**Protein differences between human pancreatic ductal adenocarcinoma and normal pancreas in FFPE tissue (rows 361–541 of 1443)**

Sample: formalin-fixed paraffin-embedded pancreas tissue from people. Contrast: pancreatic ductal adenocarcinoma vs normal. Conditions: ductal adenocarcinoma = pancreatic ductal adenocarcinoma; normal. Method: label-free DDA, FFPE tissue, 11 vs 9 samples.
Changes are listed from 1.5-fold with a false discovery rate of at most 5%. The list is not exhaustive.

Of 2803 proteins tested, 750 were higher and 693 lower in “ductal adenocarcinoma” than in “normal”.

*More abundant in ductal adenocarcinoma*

| gene name | protein | fold change | replicates agreeing |
| --- | --- | --- | --- |
| SORBS1 | Sorbin and SH3 domain-containing protein 1 | 5.1× | 10/10 |
| AKAP12 | A-kinase anchor protein 12 | 5.1× | 11/11 |
| S100A8 | Protein S100-A8 | 5× | 11/11 |
| ARPC1B | Actin-related protein 2/3 complex subunit 1B | 5× | 11/11 |
| LGALS1 | Galectin-1 | 4.9× | 11/11 |
| MPRIP | Myosin phosphatase Rho-interacting protein | 4.9× | 9/9 |
| PTPN6 | Tyrosine-protein phosphatase non-receptor type 6 | 4.9× | 11/11 |
| S100A16 | Protein S100-A16 | 4.8× | 11/11 |
| MUC1 | Mucin-1 | 4.8× | 10/11 |
| IL4I1 | L-amino-acid oxidase | 4.7× | 9/9 |
| FERMT2 | Fermitin family homolog 2 | 4.7× | 11/11 |
| VTN | Vitronectin | 4.7× | 11/11 |
| BID | BH3-interacting domain death agonist | 4.7× | 11/11 |
| ELANE | Neutrophil elastase | 4.7× | 8/10 |
| ITIH4 | Inter-alpha-trypsin inhibitor heavy chain H4 | 4.7× | 11/11 |
| MCU | Calcium uniporter protein, mitochondrial | 4.6× | 11/11 |
| PRELP | Prolargin | 4.6× | 10/11 |
| IFI16 |  | 4.6× | 11/11 |
| SERPINF2 | Alpha-2-antiplasmin | 4.6× | 10/10 |
| COL1A2 | Collagen alpha-2(I) chain | 4.6× | 11/11 |
| HK1 | Hexokinase-1 | 4.6× | 11/11 |
| NPC2 | NPC intracellular cholesterol transporter 2 | 4.5× | 11/11 |
| JCHAIN | Immunoglobulin J chain | 4.5× | 10/11 |
| CKMT1A | Creatine kinase U-type, mitochondrial | 4.5× | 10/11 |
| ESYT2 | Extended synaptotagmin-2 | 4.5× | 11/11 |
| G6PD | Glucose-6-phosphate 1-dehydrogenase | 4.5× | 11/11 |
| CTSC | Dipeptidyl peptidase 1 | 4.4× | 11/11 |
| MZB1 | Marginal zone B- and B1-cell-specific protein | 4.4× | 8/8 |
| ARPC5 | Actin-related protein 2/3 complex subunit 5 | 4.4× | 11/11 |
| EPS8L2 | Epidermal growth factor receptor kinase substrate 8-like protein 2 | 4.4× | 11/11 |
| AHNAK | Neuroblast differentiation-associated protein AHNAK | 4.3× | 11/11 |
| ANXA2 | Annexin A2 | 4.3× | 11/11 |
| KRT19 | Keratin, type I cytoskeletal 19 | 4.3× | 11/11 |
| LUM | Lumican | 4.3× | 11/11 |
| IGF2R | Cation-independent mannose-6-phosphate receptor | 4.2× | 10/10 |
| PTMS | Parathymosin | 4.2× | 6/6 |
| SUN1 | SUN domain-containing protein 1 | 4.2× | 8/9 |
| ARHGDIB | Rho GDP-dissociation inhibitor 2 | 4.2× | 11/11 |
| HLA-DRB1 | HLA class II histocompatibility antigen, DRB1 beta chain | 4.2× | 11/11 |
| CFH | Complement factor H | 4.1× | 11/11 |
| OCIAD2 | OCIA domain-containing protein 2 | 4.1× | 11/11 |
| COTL1 | Coactosin-like protein | 4.1× | 11/11 |
| ALDOC | Fructose-bisphosphate aldolase C | 4.1× | 11/11 |
| PKM | Pyruvate kinase PKM | 4.1× | 11/11 |
| PLG | Plasminogen | 4.1× | 11/11 |
| GSN | Gelsolin | 4.1× | 11/11 |
| ADSS2 | Adenylosuccinate synthetase isozyme 2 | 4.1× | 11/11 |
| CLIC1 | Chloride intracellular channel protein 1 | 4× | 11/11 |
| PYGB | Glycogen phosphorylase, brain form | 4× | 11/11 |
| NAMPT | Nicotinamide phosphoribosyltransferase | 4× | 11/11 |
| LDHA | L-lactate dehydrogenase A chain | 4× | 11/11 |
| TAGLN2 | Transgelin-2 | 4× | 11/11 |
| PYCARD | Apoptosis-associated speck-like protein containing a CARD | 4× | 11/11 |
| CP | Ceruloplasmin | 3.9× | 11/11 |
| IGKV1-5 | Immunoglobulin kappa variable 1-5 | 3.9× | 6/6 |
| KNG1 | Kininogen-1 | 3.9× | 11/11 |
| ACTN1 | Alpha-actinin-1 | 3.9× | 11/11 |
| DEFA3/DEFA1 | Neutrophil defensin 3 | 3.9× | 10/11 |
| TWF2 | Twinfilin-2 | 3.8× | 11/11 |
| LGALS9 | Galectin-9 | 3.8× | 11/11 |
| ACTC1/ACTA1/ACTG2 | Actin, alpha cardiac muscle 1 | 3.7× | 11/11 |
| HLA-DRA | HLA class II histocompatibility antigen, DR alpha chain | 3.7× | 11/11 |
| NAPRT | Nicotinate phosphoribosyltransferase | 3.7× | 11/11 |
| LAMTOR2 | Ragulator complex protein LAMTOR2 | 3.7× | 9/9 |
| HEXA | Beta-hexosaminidase | 3.7× | 11/11 |
| AGT | Angiotensinogen | 3.7× | 11/11 |
| F13A1 | Coagulation factor XIII A chain | 3.7× | 11/11 |
| LGALS4 | Galectin-4 | 3.7× | 9/10 |
| LMCD1 | LIM and cysteine-rich domains protein 1 | 3.7× | 11/11 |
| PPP1R12A | Protein phosphatase 1 regulatory subunit 12A | 3.7× | 11/11 |
| PEA15 | Astrocytic phosphoprotein PEA-15 | 3.7× | 11/11 |
| SMARCA5 | SWI/SNF-related matrix-associated actin-dependent regulator of chromatin subfamily A member 5 | 3.6× | 11/11 |
| HMGA1 | High mobility group protein HMG-I/HMG-Y | 3.6× | 11/11 |
| GALE | UDP-glucose 4-epimerase | 3.6× | 11/11 |
| C1QC | Complement C1q subcomponent subunit C | 3.6× | 11/11 |
| S100A9 | Protein S100-A9 | 3.6× | 11/11 |
| SERPING1 | Plasma protease C1 inhibitor | 3.6× | 11/11 |
| MACF1 | Microtubule-actin cross-linking factor 1, isoforms 1/2/3/4/5 | 3.6× | 11/11 |
| LPP | Lipoma-preferred partner | 3.6× | 11/11 |
| MYL12A/MYL12B | Myosin regulatory light chain 12A | 3.5× | 11/11 |
| CLEC3B | Tetranectin | 3.5× | 11/11 |
| APOH | Beta-2-glycoprotein 1 | 3.5× | 11/11 |
| COL1A1 | Collagen alpha-1(I) chain | 3.5× | 11/11 |
| NDRG1 | Protein NDRG1 | 3.5× | 11/11 |
| FBN1 | Fibrillin-1 | 3.5× | 11/11 |
| DSG2 | Desmoglein-2 | 3.5× | 7/7 |
| C3 | Complement C3 | 3.4× | 11/11 |
| SEPTIN9 | Septin-9 | 3.4× | 11/11 |
| CNN3 | Calponin-3 | 3.4× | 11/11 |
| HEL-213 | Epididymis luminal protein 213 | 3.4× | 11/11 |

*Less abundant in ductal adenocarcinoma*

| gene | name | fold change | replicates agreeing |
| --- | --- | --- | --- |
| SRP72 | Signal recognition particle subunit SRP72 | 4× | 11/11 |
| UFL1 | E3 UFM1-protein ligase 1 | 3.9× | 11/11 |
| NOMO1 | BOS complex subunit NOMO1 | 3.9× | 11/11 |
| GPD1L | Glycerol-3-phosphate dehydrogenase 1-like protein | 3.9× | 9/10 |
| RAB3D | Ras-related protein Rab-3D | 3.8× | 3/3 |
| ARFGAP3 | ADP ribosylation factor GTPase activating protein 3 | 3.8× | 10/10 |
| MIA2 | Melanoma inhibitory activity protein 2 | 3.8× | 5/5 |
| NCLN | BOS complex subunit NCLN | 3.8× | 11/11 |
| RPS23 | Small ribosomal subunit protein uS12 | 3.8× | 11/11 |
| SRP19 | Signal recognition particle 19 kDa protein | 3.8× | 4/4 |
| PDIA6 | Protein disulfide-isomerase A6 | 3.8× | 11/11 |
| HID1 | Protein HID1 | 3.8× | 6/6 |
| MTARC2 | Mitochondrial amidoxime reducing component 2 | 3.8× | 6/6 |
| APPL1 | DCC-interacting protein 13-alpha | 3.8× | 10/10 |
| NADK2 | NAD kinase 2, mitochondrial | 3.8× | 11/11 |
| RARRES2 | Retinoic acid receptor responder protein 2 | 3.7× | 9/9 |
| RPN2 | Dolichyl-diphosphooligosaccharide--protein glycosyltransferase subunit 2 | 3.7× | 11/11 |
| HAGH | Hydroxyacylglutathione hydrolase, mitochondrial | 3.7× | 11/11 |
| DBT | Lipoamide acyltransferase component of branched-chain alpha-keto acid dehydrogenase complex, mitochondrial | 3.6× | 7/7 |
| RPS29 | Small ribosomal subunit protein uS14 | 3.6× | 11/11 |
| PCCB | Propionyl-CoA carboxylase beta chain, mitochondrial | 3.6× | 10/10 |
| EIF2B4 | Translation initiation factor eIF2B subunit delta | 3.6× | 11/11 |
| RPL32 | Large ribosomal subunit protein eL32 | 3.6× | 11/11 |
| SRP54 | Signal recognition particle subunit SRP54 | 3.6× | 11/11 |
| SRP68 | Signal recognition particle subunit SRP68 | 3.6× | 11/11 |
| SRM | Spermidine synthase | 3.6× | 11/11 |
| CDK5RAP3 | CDK5 regulatory subunit-associated protein 3 | 3.6× | 11/11 |
| RPS24 | Small ribosomal subunit protein eS24 | 3.6× | 11/11 |
| QDPR | Dihydropteridine reductase | 3.5× | 8/8 |
| GMPPA | Mannose-1-phosphate guanylyltransferase regulatory subunit alpha | 3.5× | 11/11 |
| RPL6 | Large ribosomal subunit protein eL6 | 3.5× | 11/11 |
| GNPNAT1 | Glucosamine 6-phosphate N-acetyltransferase | 3.5× | 8/8 |
| MLEC | Malectin | 3.5× | 11/11 |
| REEP5 | Receptor expression-enhancing protein 5 | 3.5× | 11/11 |
| GSTM2 | Glutathione S-transferase Mu 2 | 3.5× | 7/7 |
| ACADSB | Short/branched chain specific acyl-CoA dehydrogenase, mitochondrial | 3.5× | 8/8 |
| RPL36AL | Ribosomal protein eL42-like | 3.4× | 10/10 |
| NFIC | Nuclear factor 1 C-type | 3.4× | 5/5 |
| RPS27 | Small ribosomal subunit protein eS27 | 3.4× | 10/10 |
| PREB | Guanine nucleotide-exchange factor SEC12 | 3.4× | 11/11 |
| RPL18 | Large ribosomal subunit protein eL18 | 3.4× | 11/11 |
| PCBD1 | Pterin-4-alpha-carbinolamine dehydratase | 3.4× | 10/10 |
| DMD | Dystrophin | 3.4× | 2/2 |
| MIA3 | Transport and Golgi organization protein 1 homolog | 3.4× | 11/11 |
| MANF | Mesencephalic astrocyte-derived neurotrophic factor | 3.4× | 11/11 |
| RPL3 | Large ribosomal subunit protein uL3 | 3.4× | 11/11 |
| ERP29 | Endoplasmic reticulum resident protein 29 | 3.4× | 11/11 |
| RPL9 | Large ribosomal subunit protein uL6 | 3.4× | 11/11 |
| ERO1B | ERO1-like protein beta | 3.4× | 4/4 |
| HINT2 | Adenosine 5'-monophosphoramidase HINT2 | 3.3× | 10/10 |
| RPL13 | Large ribosomal subunit protein eL13 | 3.3× | 11/11 |
| RPS27L | Ribosomal protein eS27-like | 3.3× | 11/11 |
| RPL23 | Large ribosomal subunit protein uL14 | 3.3× | 11/11 |
| RPL7 | Large ribosomal subunit protein uL30 | 3.3× | 11/11 |
| GGT1/GGT3P/GGT2P | Glutathione hydrolase 1 proenzyme | 3.3× | 6/6 |
| RPS15 | Small ribosomal subunit protein uS19 | 3.3× | 11/11 |
| RPN1 | Dolichyl-diphosphooligosaccharide--protein glycosyltransferase subunit 1 | 3.3× | 11/11 |
| RPL21 | Large ribosomal subunit protein eL21 | 3.3× | 11/11 |
| RPS13 | Small ribosomal subunit protein uS15 | 3.3× | 11/11 |
| RPL17 | Large ribosomal subunit protein uL22 | 3.3× | 11/11 |
| RPL7A | Large ribosomal subunit protein eL8 | 3.3× | 11/11 |
| SGSH | N-sulphoglucosamine sulphohydrolase | 3.3× | 5/5 |
| RPS6 | Small ribosomal subunit protein eS6 | 3.3× | 11/11 |
| ACO1 | Cytoplasmic aconitate hydratase | 3.3× | 11/11 |
| MPI | Mannose-6-phosphate isomerase | 3.3× | 10/10 |
| RPL4 | Large ribosomal subunit protein uL4 | 3.2× | 11/11 |
| CPT2 | Carnitine O-palmitoyltransferase 2, mitochondrial | 3.2× | 11/11 |
| RPL26 | Large ribosomal subunit protein uL24 | 3.2× | 11/11 |
| IDH2 | Isocitrate dehydrogenase [NADP], mitochondrial | 3.2× | 11/11 |
| DDRGK1 | DDRGK domain-containing protein 1 | 3.2× | 11/11 |
| DDOST | Dolichyl-diphosphooligosaccharide--protein glycosyltransferase 48 kDa subunit | 3.2× | 11/11 |
| RPL10A | Large ribosomal subunit protein uL1 | 3.2× | 11/11 |
| GCDH | Glutaryl-CoA dehydrogenase, mitochondrial | 3.2× | 9/9 |
| OS9 | Protein OS-9 | 3.2× | 4/4 |
| PPIB | Peptidyl-prolyl cis-trans isomerase B | 3.2× | 11/11 |
| RPLP1 | Large ribosomal subunit protein P1 | 3.2× | 11/11 |
| NDUFA4 | Cytochrome c oxidase subunit NDUFA4 | 3.2× | 11/11 |
| DPM1 | Dolichol-phosphate mannosyltransferase subunit 1 | 3.2× | 11/11 |
| TECR | Very-long-chain enoyl-CoA reductase | 3.2× | 11/11 |
| RPL31 | Large ribosomal subunit protein eL31 | 3.2× | 11/11 |
| RPL15 | Large ribosomal subunit protein eL15 | 3.2× | 11/11 |
| RPS21 | Small ribosomal subunit protein eS21 | 3.2× | 11/11 |
| RPS3A | Small ribosomal subunit protein eS1 | 3.1× | 11/11 |
| UAP1 | UDP-N-acetylhexosamine pyrophosphorylase | 3.1× | 11/11 |
| NQO2 | Ribosyldihydronicotinamide dehydrogenase [quinone] | 3.1× | 7/7 |
| RPL23A | Large ribosomal subunit protein uL23 | 3.1× | 11/11 |
| RPS8 | Small ribosomal subunit protein eS8 | 3.1× | 11/11 |
| LMAN1 | Protein ERGIC-53 | 3.1× | 11/11 |
| RPLP0 | Large ribosomal subunit protein uL10 | 3.1× | 11/11 |
| RPS11 | Small ribosomal subunit protein uS17 | 3.1× | 11/11 |
| RPL27A | Large ribosomal subunit protein uL15 | 3.1× | 11/11 |